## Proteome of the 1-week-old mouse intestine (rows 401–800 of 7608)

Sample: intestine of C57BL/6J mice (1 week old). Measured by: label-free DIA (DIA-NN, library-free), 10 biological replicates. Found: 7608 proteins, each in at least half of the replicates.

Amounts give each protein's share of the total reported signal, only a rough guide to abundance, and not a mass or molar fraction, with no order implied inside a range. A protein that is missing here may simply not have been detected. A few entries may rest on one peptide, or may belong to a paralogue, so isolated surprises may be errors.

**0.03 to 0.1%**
* Acat1 – Acetyl-CoA acetyltransferase, mitochondrial [Q8QZT1]
* Apoa2 – Apolipoprotein A-II [P09813]
* Arf2 – ADP-ribosylation factor 2 [Q8BSL7]
* Atp5f1e – ATP synthase F(1) complex subunit epsilon, mitochondrial [P56382]
* Calml4 – Calmodulin-like protein 4 [Q91WQ9]
* Cdhr5 – Cadherin-related family member 5 [Q8VHF2]
* Ckap4 – Cytoskeleton-associated protein 4 [Q8BMK4]
* Cnbp – CCHC-type zinc finger nucleic acid binding protein [P53996]
* Coa7 – Cytochrome c oxidase assembly factor 7 [Q921H9]
* Ech1 – Delta(3,5)-Delta(2,4)-dienoyl-CoA isomerase, mitochondrial [O35459]
* Eppk1 – Epiplakin [Q8R0W0]
* Espn – Espin [Q9ET47]
* Etfb – Electron transfer flavoprotein subunit beta [Q9DCW4]
* Fubp1 – Far upstream element-binding protein 1 [Q91WJ8]
* Gpd1 – Glycerol-3-phosphate dehydrogenase [NAD(+)], cytoplasmic [P13707]
* Gstm2 – Glutathione S-transferase Mu 2 [P15626]
* H1-1 – Histone H1.1 [P43275]
* Hadha – Trifunctional enzyme subunit alpha, mitochondrial [Q8BMS1]
* Hdgf – Hepatoma-derived growth factor [P51859]
* Hnrnpc – Heterogeneous nuclear ribonucleoproteins C1/C2 [Q9Z204]
* Hnrnpdl – Heterogeneous nuclear ribonucleoprotein D-like [Q9Z130]
* Lct – Lactase [F8VPT3]
* Lgals3bp – Galectin-3-binding protein [Q07797]
* Manf – Mesencephalic astrocyte-derived neurotrophic factor [Q9CXI5]
* Marcks – Myristoylated alanine-rich C-kinase substrate [P26645]
* Misp – Mitotic interactor and substrate of PLK1 [Q9D279]
* Naca – Nascent polypeptide-associated complex subunit alpha, muscle-specific form [P70670]
* Or9g19 – Olfactory receptor 9G19 [Q7TR96]
* Pcna – Proliferating cell nuclear antigen [P17918]
* Pcyt1a – Choline-phosphate cytidylyltransferase A [P49586]
* Pgam1 – Phosphoglycerate mutase 1 [Q9DBJ1]
* Pgls – 6-phosphogluconolactonase [Q9CQ60]
* Ppa1 – Inorganic pyrophosphatase [Q9D819]
* Prph – Peripherin [P15331]
* Pttg1ip – Pituitary tumor-transforming gene 1 protein-interacting protein [Q8R143]
* Rbm8a – RNA-binding protein 8A [Q9CWZ3]
* Rbmx – RNA-binding motif protein, X chromosome [Q9WV02]
* Rpl27a – Large ribosomal subunit protein uL15 [P14115]
* Tln1 – Talin-1 [P26039]
* Tma7 – Translation machinery-associated protein 7 [Q8K003]
* Trim28 – Transcription intermediary factor 1-beta [Q62318]
* Vcp – Transitional endoplasmic reticulum ATPase [Q01853]

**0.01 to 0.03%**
* 2200002D01Rik – RIKEN cDNA 2200002D01 gene [Q9D809]
* 2210010C04Rik – RIKEN cDNA 2210010C04 gene [Q9CPN9]
* Ace – Angiotensin-converting enzyme [P09470]
* Ace2 – Angiotensin-converting enzyme 2 [Q8R0I0]
* Aco2 – Aconitate hydratase, mitochondrial [Q99KI0]
* Acot2 – Acyl-coenzyme A thioesterase 2, mitochondrial [Q9QYR9]
* Acp1 – Low molecular weight phosphotyrosine protein phosphatase [Q9D358]
* Actbl2 – Beta-actin-like protein 2 [Q8BFZ3]
* Actr2 – Actin-related protein 2 [P61161]
* Ahcy – Adenosylhomocysteinase [P50247]
* Ahsg – Alpha-2-HS-glycoprotein [P29699]
* Aimp1 – Aminoacyl tRNA synthase complex-interacting multifunctional protein 1 [P31230]
* Ak3 – GTP:AMP phosphotransferase AK3, mitochondrial [Q9WTP7]
* Akr1a1 – Aldo-keto reductase family 1 member A1 [Q9JII6]
* Akr1c13 – Aldo-keto reductase family 1 member C13 [Q8VC28]
* Akr1e2 – 1,5-anhydro-D-fructose reductase [Q9DCT1]
* Aldh18a1 – Delta-1-pyrroline-5-carboxylate synthase [Q9Z110]
* Aldh2 – Aldehyde dehydrogenase, mitochondrial [P47738]
* Alpi – Alkaline phosphatase [F8VPQ6]
* Amy2a5 – Pancreatic alpha-amylase 2a5 [P00688]
* Anks4b – Ankyrin repeat and SAM domain-containing protein 4B [Q8K3X6]
* Anp32e – Acidic leucine-rich nuclear phosphoprotein 32 family member E [P97822]
* Anxa6 – Annexin A6 [P14824]
* Api5 – Apoptosis inhibitor 5 [O35841]
* Apoc2 – Apolipoprotein C-II [Q05020]
* Apoe – Apolipoprotein E [P08226]
* Arf5 – ADP-ribosylation factor 5 [P84084]
* Arpc3 – Actin-related protein 2/3 complex subunit 3 [Q9JM76]
* Arpc4 – Actin-related protein 2/3 complex subunit 4 [P59999]
* Ass1 – Argininosuccinate synthase [P16460]
* Atp5f1c – ATP synthase F(1) complex subunit gamma, mitochondrial [Q91VR2]
* Atp5pb – ATP synthase peripheral stalk subunit b, mitochondrial [Q9CQQ7]
* Bcap31 – B-cell receptor-associated protein 31 [Q61335]
* Bclaf1 – Bcl-2-associated transcription factor 1 [Q8K019]
* Bgn – Biglycan [P28653]
* Bicra – BRD4-interacting chromatin-remodeling complex-associated protein [F8VPZ9]
* Btf3 – Transcription factor BTF3 [Q64152]
* Btf3l4 – Transcription factor BTF3 homolog 4 [Q9CQH7]
* Ca2 – Carbonic anhydrase 2 [P00920]
* Cap1 – Adenylyl cyclase-associated protein 1 [P40124]
* Capns1 – Calpain small subunit 1 [O88456]
* Caprin1 – Caprin-1 [Q60865]
* Capza2 – F-actin-capping protein subunit alpha-2 [P47754]
* Carhsp1 – Calcium-regulated heat stable protein 1 [Q9CR86]
* Casp7 – Caspase-7 [P97864]
* Cat – Catalase [P24270]
* Cav1 – Caveolin-1 [P49817]
* Cavin2 – Caveolae-associated protein 2 [Q63918]
* Cbx5 – Chromobox protein homolog 5 [Q61686]
* Cd2ap – CD2-associated protein [Q9JLQ0]
* Cd36 – Platelet glycoprotein 4 [Q08857]
* Cd63 – CD63 antigen [P41731]
* Cda – Cytidine deaminase [P56389]
* Cdc42 – Cell division control protein 42 homolog [P60766]
* Cdk16 – Cyclin-dependent kinase 16 [Q04735]
* Cela3b – Chymotrypsin-like elastase family member 3B [Q9CQ52]
* Cenpt – Centromere protein T [Q3TJM4]
* Ces2e – Pyrethroid hydrolase Ces2e [Q8BK48]
* Cfap65 – Cilia- and flagella-associated protein 65 [Q3V0B4]
* Cgn – Cingulin [P59242]
* Chmp1a – Charged multivesicular body protein 1a [Q921W0]
* Chp1 – Calcineurin B homologous protein 1 [P61022]
* Clca1 – Calcium-activated chloride channel regulator 1 [Q9D7Z6]
* Clic3 – Chloride intracellular channel protein 3 [Q9D7P7]
* Clic5 – Chloride intracellular channel protein 5 [Q8BXK9]
* Clic6 – Chloride intracellular channel protein 6 [Q8BHB9]
* Cltc – Clathrin heavy chain 1 [Q68FD5]
* Coa3 – Cytochrome c oxidase assembly factor 3 homolog, mitochondrial [Q9D2R6]
* Col14a1 – Collagen alpha-1(XIV) chain [Q80X19]
* Col4a2 – Collagen alpha-2(IV) chain [P08122]
* Col6a1 – Collagen alpha-1(VI) chain [Q04857]
* Col6a2 – Collagen alpha-2(VI) chain [Q02788]
* Commd9 – COMM domain-containing protein 9 [Q8K2Q0]
* Coq9 – Ubiquinone biosynthesis protein COQ9, mitochondrial [Q8K1Z0]
* Cox17 – Cytochrome c oxidase copper chaperone [P56394]
* Cpb1 – carboxypeptidase B1 (Tissue) [B2RS76]
* Crip2 – Cysteine-rich protein 2 [Q9DCT8]
* Crkl – Crk-like protein [P47941]
* Cs – Citrate synthase, mitochondrial [Q9CZU6]
* Csn2 – Beta-casein [P10598]
* Csrp1 – Cysteine and glycine-rich protein 1 [P97315]
* Ctnnd1 – Catenin delta-1 [P30999]
* Cuta – Protein CutA [Q9CQ89]
* Cystm1 – Cysteine-rich and transmembrane domain-containing protein 1 [Q8K353]
* Dab2 – Disabled homolog 2 [P98078]
* Dbnl – Drebrin-like protein [Q62418]
* Ddah2 – Putative hydrolase DDAH2 [Q99LD8]
* Ddt – D-dopachrome decarboxylase [O35215]
* Ddx39b – Spliceosome RNA helicase Ddx39b [Q9Z1N5]
* Ddx3x – ATP-dependent RNA helicase DDX3X [Q62167]
* Decr1 – 2,4-dienoyl-CoA reductase [(3E)-enoyl-CoA-producing], mitochondrial [Q9CQ62]
* Dek – Protein DEK [Q7TNV0]
* Dhrs1 – Dehydrogenase/reductase SDR family member 1 [Q99L04]
* Dlat – Dihydrolipoyllysine-residue acetyltransferase component of pyruvate dehydrogenase complex, mitochondrial [Q8BMF4]
* Dnajc8 – DnaJ homolog subfamily C member 8 [Q6NZB0]
* Dpy30 – Protein dpy-30 homolog [Q99LT0]
* Dynlrb1 – Dynein light chain roadblock-type 1 [P62627]
* Ehd1 – EH domain-containing protein 1 [Q9WVK4]
* Eif3k – Eukaryotic translation initiation factor 3 subunit K [Q9DBZ5]
* Eif4g1 – Eukaryotic translation initiation factor 4 gamma 1 [Q6NZJ6]
* Eif5 – Eukaryotic translation initiation factor 5 [P59325]
* Elob – Elongin-B [P62869]
* Emilin1 – EMILIN-1 [Q99K41]
* Eml6 – Echinoderm microtubule-associated protein-like 6 [Q5SQM0]
* Enpep – Glutamyl aminopeptidase [P16406]
* Enpp3 – Ectonucleotide pyrophosphatase/phosphodiesterase family member 3 [Q6DYE8]
* Eny2 – Transcription and mRNA export factor ENY2 [Q9JIX0]
* Ephb6 – Ephrin type-B receptor 6 [O08644]
* Eps8l3 – Epidermal growth factor receptor kinase substrate 8-like protein 3 [Q91WL0]
* Erbin – Erbin [Q80TH2]
* Ergic3 – Endoplasmic reticulum-Golgi intermediate compartment protein 3 [Q9CQE7]
* Fabp6 – Gastrotropin [P51162]
* Fam136a – Protein FAM136A [Q9CR98]
* Fam162a – Protein FAM162A [Q9D6U8]
* Fbp1 – Fructose-1,6-bisphosphatase 1 [Q9QXD6]
* Fbp2 – Fructose-1,6-bisphosphatase isozyme 2 [P70695]
* Fh – Fumarate hydratase, mitochondrial [P97807]
* Fkbp2 – Peptidyl-prolyl cis-trans isomerase FKBP2 [P45878]
* Fth1 – Ferritin heavy chain [P09528]
* Ftl1 – Ferritin light chain 1 [P29391]
* Fubp3 – Far upstream element (FUSE)-binding protein 3 [Q3TIX6]
* Gcsh – Glycine cleavage system H protein, mitochondrial [Q91WK5]
* Gda – Guanine deaminase [Q9R111]
* Gdi2 – Rab GDP dissociation inhibitor beta [Q61598]
* Glb1 – Beta-galactosidase [P23780]
* Gm28269 – Predicted gene 28269 [A0A087WSG3]
* Gm5591 – Predicted gene 5591 [Q8CDK1]
* Gnb2 – Guanine nucleotide-binding protein G(I)/G(S)/G(T) subunit beta-2 [P62880]
* Gns – N-acetylglucosamine-6-sulfatase [Q8BFR4]
* Gosr1 – Golgi SNAP receptor complex member 1 [O88630]
* Got2 – Aspartate aminotransferase, mitochondrial [P05202]
* Gpx1 – Glutathione peroxidase 1 [P11352]
* Grpel1 – GrpE protein homolog 1, mitochondrial [Q99LP6]
* Gsdmd – Gasdermin-D [Q9D8T2]
* H1-3 – Histone H1.3 [P43277]
* H2-L – H-2 class I histocompatibility antigen, L-D alpha chain [P01897]
* H2ac21 – Histone H2A type 2-B [Q64522]
* Hdlbp – Vigilin [Q8VDJ3]
* Hexb – Beta-hexosaminidase subunit beta [P20060]
* Hint2 – Adenosine 5'-monophosphoramidase HINT2 [Q9D0S9]
* Hmga1 – High mobility group protein HMG-I/HMG-Y [P17095]
* Hsbp1 – Heat shock factor-binding protein 1 [Q9CQZ1]
* Hsp90aa1 – Heat shock protein HSP 90-alpha [P07901]
* Hspb1 – Heat shock protein beta-1 [P14602]
* Ifi35 – Interferon-induced 35 kDa protein homolog [Q9D8C4]
* Ifitm3 – Interferon-induced transmembrane protein 3 [Q9CQW9]
* Igf2r – Cation-independent mannose-6-phosphate receptor [Q07113]
* Igha – Immunoglobulin heavy constant alpha [A0A0A6YXW6]
* Igkc – Immunoglobulin kappa constant [P01837]
* Klc4 – Kinesin light chain 4 [Q9DBS5]
* Kpnb1 – Importin subunit beta-1 [P70168]
* Krt10 – Keratin, type I cytoskeletal 10 [P02535]
* Krt20 – Keratin, type I cytoskeletal 20 [Q9D312]
* Lad1 – Ladinin-1 [P57016]
* Lin7c – Protein lin-7 homolog C [O88952]
* Lman2 – Vesicular integral-membrane protein VIP36 [Q9DBH5]
* Lmnb2 – Lamin-B2 [P21619]
* Lmo7 – LIM domain only 7 [E9PYF4]
* Lrpap1 – Alpha-2-macroglobulin receptor-associated protein [P55302]
* Lsm3 – U6 snRNA-associated Sm-like protein LSm3 [P62311]
* Lsm7 – U6 snRNA-associated Sm-like protein LSm7 [Q9CQQ8]
* Luc7l2 – Putative RNA-binding protein Luc7-like 2 [Q7TNC4]
* M6pr – Cation-dependent mannose-6-phosphate receptor [P24668]
* Macroh2a1 – Core histone macro-H2A.1 [Q9QZQ8]
* Mamdc4 – Apical endosomal glycoprotein [A2AJA7]
* Man2b1 – Lysosomal alpha-mannosidase [O09159]
* Maob – Amine oxidase [flavin-containing] B [Q8BW75]
* Map4 – Microtubule-associated protein 4 [P27546]
* Mcam – Cell surface glycoprotein MUC18 [Q8R2Y2]
* Mdp1 – Magnesium-dependent phosphatase 1 [Q9D967]
* Mfge8 – Lactadherin [P21956]
* Mgst1 – Microsomal glutathione S-transferase 1 [Q91VS7]
* Mtpn – Myotrophin [P62774]
* Myh7b – Myosin-7B [A2AQP0]
* Myl4 – Myosin light chain 4 [P09541]
* Myo15a – Unconventional myosin-XV [Q9QZZ4]
* Myo1d – Unconventional myosin-Id [Q5SYD0]
* Naaladl1 – Aminopeptidase NAALADL1 [Q7M758]
* Nap1l1 – Nucleosome assembly protein 1-like 1 [P28656]
* Nasp – Nuclear autoantigenic sperm protein [Q99MD9]
* Ncam1 – Neural cell adhesion molecule 1 [P13595]
* Ndufa13 – NADH dehydrogenase [ubiquinone] 1 alpha subcomplex subunit 13 [Q9ERS2]
* Ndufa2 – NADH dehydrogenase [ubiquinone] 1 alpha subcomplex subunit 2 [Q9CQ75]
* Ndufb11 – NADH dehydrogenase [ubiquinone] 1 beta subcomplex subunit 11, mitochondrial [O09111]
* Ndufb3 – NADH dehydrogenase [ubiquinone] 1 beta subcomplex subunit 3 [Q9CQZ6]
* Ndufb6 – NADH dehydrogenase [ubiquinone] 1 beta subcomplex subunit 6 [Q3UIU2]
* Ndufb7 – NADH dehydrogenase [ubiquinone] 1 beta subcomplex subunit 7 [Q9CR61]
* Ndufs5 – NADH dehydrogenase [ubiquinone] iron-sulfur protein 5 [Q99LY9]
* Ndufs6 – NADH dehydrogenase [ubiquinone] iron-sulfur protein 6, mitochondrial [P52503]
* Neb – Nebulin [A0A571BF58]
* Nenf – Neudesin [Q9CQ45]
* Neu1 – Sialidase-1 [O35657]
* Nhlrc3 – NHL repeat-containing protein 3 [Q8CCH2]
* Nlrp9a – NACHT, LRR and PYD domains-containing protein 9A [Q66X03]
* Nsfl1c – NSFL1 cofactor p47 [Q9CZ44]
* Nt5c – 5'(3')-deoxyribonucleotidase, cytosolic type [Q9JM14]
* Nucks1 – Nuclear ubiquitous casein and cyclin-dependent kinase substrate 1 [Q80XU3]
* Nudc – Nuclear migration protein nudC [O35685]
* Nutf2 – Nuclear transport factor 2 [P61971]
* Ociad1 – OCIA domain-containing protein 1 [Q9CRD0]
* Ociad2 – OCIA domain-containing protein 2 [Q9D8W7]
* Ostf1 – Osteoclast-stimulating factor 1 [Q62422]
* Pabpc1 – Polyadenylate-binding protein 1 [P29341]
* Pacsin2 – Protein kinase C and casein kinase substrate in neurons protein 2 [Q9WVE8]
* Pdcd4 – Programmed cell death protein 4 [Q61823]
* Pdcd6 – Programmed cell death protein 6 [P12815]
* Pdia4 – Protein disulfide-isomerase A4 [P08003]
* Pdlim7 – PDZ and LIM domain protein 7 [Q3TJD7]
* Pdzk1ip1 – PDZK1-interacting protein 1 [Q9CQH0]
* Pfdn1 – Prefoldin subunit 1 [Q9CWM4]
* Pfdn2 – Prefoldin subunit 2 [O70591]
* Pfdn5 – Prefoldin subunit 5 [Q9WU28]
* Pfkp – ATP-dependent 6-phosphofructokinase, platelet type [Q9WUA3]
* Phb1 – Prohibitin 1 [P67778]
* Pkm – Pyruvate kinase PKM [P52480]
* Pmm2 – Phosphomannomutase 2 [Q9Z2M7]
* Pnliprp1 – Inactive pancreatic lipase-related protein 1 [Q5BKQ4]
* Pnp – Purine nucleoside phosphorylase [P23492]
* Ppid – Peptidyl-prolyl cis-trans isomerase D [Q9CR16]
* Ppp1r12a – Protein phosphatase 1 regulatory subunit 12A [Q9DBR7]
* Ppp2r1a – Serine/threonine-protein phosphatase 2A 65 kDa regulatory subunit A alpha isoform [Q76MZ3]
* Prdx4 – Peroxiredoxin-4 [O08807]
* Prss2 – Anionic trypsin-2 [P07146]
* Psma1 – Proteasome subunit alpha type-1 [Q9R1P4]
* Psma5 – Proteasome subunit alpha type-5 [Q9Z2U1]
* Psmc1 – 26S proteasome regulatory subunit 4 [P62192]
* Psmc3 – 26S proteasome regulatory subunit 6A [O88685]
* Psmd4 – 26S proteasome non-ATPase regulatory subunit 4 [O35226]
* Ptbp1 – Polypyrimidine tract-binding protein 1 [P17225]
* Ptbp2 – Polypyrimidine tract-binding protein 2 [Q91Z31]
* Q3TEI4 – Uncharacterized protein C15orf39 homolog
* Rab14 – Ras-related protein Rab-14 [Q91V41]
* Rab1a – Ras-related protein Rab-1A [P62821]
* Rac1 – Ras-related C3 botulinum toxin substrate 1 [P63001]
* Rack1 – Small ribosomal subunit protein RACK1 [P68040]
* Ran – GTP-binding nuclear protein Ran [P62827]
* Rbp1 – Retinol-binding protein 1 [Q00915]
* Rcn1 – Reticulocalbin-1 [Q05186]
* Reep6 – Receptor expression-enhancing protein 6 [Q9JM62]
* Rmdn3 – Regulator of microtubule dynamics protein 3 [Q3UJU9]
* Rpl10 – Large ribosomal subunit protein uL16 [Q6ZWV3]
* Rpl10a – Large ribosomal subunit protein uL1 [P53026]
* Rpl11 – Large ribosomal subunit protein uL5 [Q9CXW4]
* Rpl13 – Large ribosomal subunit protein eL13 [P47963]
* Rpl14 – Large ribosomal subunit protein eL14 [Q9CR57]
* Rpl17 – Large ribosomal subunit protein uL22 [Q9CPR4]
* Rpl18 – Large ribosomal subunit protein eL18 [P35980]
* Rpl19 – Large ribosomal subunit protein eL19 [P84099]
* Rpl23a – Large ribosomal subunit protein uL23 [P62751]
* Rpl24 – Large ribosomal subunit protein eL24 [Q8BP67]
* Rpl26 – Large ribosomal subunit protein uL24 [P61255]
* Rpl27 – Large ribosomal subunit protein eL27 [P61358]
* Rpl30 – Large ribosomal subunit protein eL30 [P62889]
* Rpl31 – Large ribosomal subunit protein eL31 [P62900]
* Rpl34 – Large ribosomal subunit protein eL34 [Q9D1R9]
* Rpl35 – Large ribosomal subunit protein uL29 [Q6ZWV7]
* Rpl35a – Large ribosomal subunit protein eL33 [O55142]
* Rpl36 – Large ribosomal subunit protein eL36 [P47964]
* Rpl4 – Large ribosomal subunit protein uL4 [Q9D8E6]
* Rpl6 – Large ribosomal subunit protein eL6 [P47911]
* Rpl9 – Large ribosomal subunit protein uL6 [P51410]
* Rplp0 – Large ribosomal subunit protein uL10 [P14869]
* Rplp1 – Large ribosomal subunit protein P1 [P47955]
* Rps13 – Small ribosomal subunit protein uS15 [P62301]
* Rps14 – Small ribosomal subunit protein uS11 [P62264]
* Rps15 – Small ribosomal subunit protein uS19 [P62843]
* Rps15a – Small ribosomal subunit protein uS8 [P62245]
* Rps16 – Small ribosomal subunit protein uS9 [P14131]
* Rps2 – Small ribosomal subunit protein uS5 [P25444]
* Rps29 – Small ribosomal subunit protein uS14 [P62274]
* Rps3 – Small ribosomal subunit protein uS3 [P62908]
* Rps4x – Small ribosomal subunit protein eS4 [P62702]
* Rps6 – Small ribosomal subunit protein eS6 [P62754]
* Rps7 – Small ribosomal subunit protein eS7 [P62082]
* Rps9 – Small ribosomal subunit protein uS4 [Q6ZWN5]
* Rrp1 – Ribosomal RNA processing protein 1 homolog A [P56183]
* Rtn4 – Reticulon-4 [Q99P72]
* RTRAF – RNA transcription, translation and transport factor protein [Q9CQE8]
* S100a1 – Protein S100-A1 [P56565]
* Safb – Scaffold attachment factor B1 [D3YXK2]
* Sap18 – Histone deacetylase complex subunit SAP18 [O55128]
* Sar1b – Small COPII coat GTPase SAR1B [Q9CQC9]
* Sarnp – SAP domain-containing ribonucleoprotein [Q9D1J3]
* Scarb2 – Lysosome membrane protein 2 [O35114]
* Scpep1 – Retinoid-inducible serine carboxypeptidase [Q920A5]
* Selenom – Selenoprotein M [Q8VHC3]
* Serpina3k – Serine protease inhibitor A3K [P07759]
* Serpinb3a – Serine (or cysteine) peptidase inhibitor, clade B (ovalbumin), member 3A [G3X9V8]
* Serpinc1 – Antithrombin-III [P32261]
* Serpinh1 – Serpin H1 [P19324]
* Sf1 – Splicing factor 1 [Q64213]
* Sf3a1 – Splicing factor 3A subunit 1 [Q8K4Z5]
* Sf3a3 – Splicing factor 3A subunit 3 [Q9D554]
* Sgta – Small glutamine-rich tetratricopeptide repeat-containing protein alpha [Q8BJU0]
* Slc6a19 – Sodium-dependent neutral amino acid transporter B(0)AT1 [Q9D687]
* Slmap – Sarcolemmal membrane-associated protein [Q3URD3]
* Smdt1 – Essential MCU regulator, mitochondrial [Q9DB10]
* Smtn – Smoothelin [Q921U8]
* Snap23 – Synaptosomal-associated protein 23 [O09044]
* Snrnp70 – U1 small nuclear ribonucleoprotein 70 kDa [Q62376]
* Snrpa – U1 small nuclear ribonucleoprotein A [Q62189]
* Snrpa1 – U2 small nuclear ribonucleoprotein A' [P57784]
* Snrpb – Small nuclear ribonucleoprotein-associated protein B [P27048]
* Snrpd3 – Small nuclear ribonucleoprotein Sm D3 [P62320]
* Snrpg – Small nuclear ribonucleoprotein G [P62309]
* Snu13 – NHP2-like protein 1 [Q9D0T1]
* Snx12 – Sorting nexin-12 [O70493]
* Snx2 – Sorting nexin-2 [Q9CWK8]
* Snx5 – Sorting nexin-5 [Q9D8U8]
* Sod2 – Superoxide dismutase [Mn], mitochondrial [P09671]
* Spmap2l – Sperm microtubule associated protein 2-like [Q9DA15]
* Sptbn1 – Spectrin beta chain, non-erythrocytic 1 [Q62261]
* Srsf10 – Serine/arginine-rich splicing factor 10 [Q9R0U0]
* Sub1 – Activated RNA polymerase II transcriptional coactivator p15 [P11031]
* Sumo1 – Small ubiquitin-related modifier 1 [P63166]
* Tacc1 – Transforming acidic coiled-coil-containing protein 1 [Q6Y685]
* Tcea1 – Transcription elongation factor A protein 1 [P10711]
* Tdrp – Testis development-related protein [Q8C5P7]
* Tecpr2 – Tectonin beta-propeller repeat-containing 2 [Q3UH45]
* Thrap3 – Thyroid hormone receptor-associated protein 3 [Q569Z6]
* Timm9 – Mitochondrial import inner membrane translocase subunit Tim9 [Q9WV98]
* Tkfc – Triokinase/FMN cyclase [Q8VC30]
* Tmed4 – Transmembrane emp24 domain-containing protein 4 [Q8R1V4]
* Tmed9 – Transmembrane emp24 domain-containing protein 9 [Q99KF1]
* Tmem109 – Voltage-gated monoatomic cation channel TMEM109 [Q3UBX0]
* Tomm20 – Mitochondrial import receptor subunit TOM20 homolog [Q9DCC8]
* Tomm22 – Mitochondrial import receptor subunit TOM22 homolog [Q9CPQ3]
* Tpd52l2 – Tumor protein D54 [Q9CYZ2]
* Tpp1 – Tripeptidyl-peptidase 1 [O89023]
* Tppp3 – Tubulin polymerization-promoting protein family member 3 [Q9CRB6]
* Trappc3 – Trafficking protein particle complex subunit 3 [O55013]
* Try10 – Trypsin 10 [Q792Z1]
* Tsc22d1 – TSC22 domain family protein 1 [P62500]
* Tspan8 – Tetraspanin-8 [Q8R3G9]
* Tubb2a – Tubulin beta-2A chain [Q7TMM9]
* Txnl1 – Thioredoxin-like protein 1 [Q8CDN6]
* U2af1 – Splicing factor U2AF 35 kDa subunit [Q9D883]
* Uap1l1 – UDP-N-acetylhexosamine pyrophosphorylase-like protein 1 [Q3TW96]
* Ube2d2 – Ubiquitin-conjugating enzyme E2 D2 [P62838]
* Ube2i – SUMO-conjugating enzyme UBC9 [P63280]
* Ubqln1 – Ubiquilin-1 [Q8R317]
* Ubxn2b – UBX domain-containing protein 2B [Q0KL01]
* Uchl3 – Ubiquitin carboxyl-terminal hydrolase isozyme L3 [Q9JKB1]
* Ufm1 – Ubiquitin-fold modifier 1 [P61961]
* Uqcrc1 – Cytochrome b-c1 complex subunit 1, mitochondrial [Q9CZ13]
* Uqcrc2 – Cytochrome b-c1 complex subunit 2, mitochondrial [Q9DB77]
* Uqcrq – Cytochrome b-c1 complex subunit 8 [Q9CQ69]
* Usp9y – Ubiquitin carboxyl-terminal hydrolase 9Y [F8VPU6]
* Vasp – Vasodilator-stimulated phosphoprotein [P70460]
* Vat1 – Synaptic vesicle membrane protein VAT-1 homolog [Q62465]
* Vdac1 – Non-selective voltage-gated ion channel VDAC1 [Q60932]
* Vdac2 – Non-selective voltage-gated ion channel VDAC2 [Q60930]
* Vps4b – Vacuolar protein sorting-associated protein 4B [P46467]
* Wdr1 – WD repeat-containing protein 1 [O88342]
* Ybx1 – Y-box-binding protein 1 [P62960]
* Ybx3 – Y-box-binding protein 3 [Q9JKB3]
* Ywhag – 14-3-3 protein gamma [P61982]
* Znf706 – Zinc finger protein 706 [Q9D115]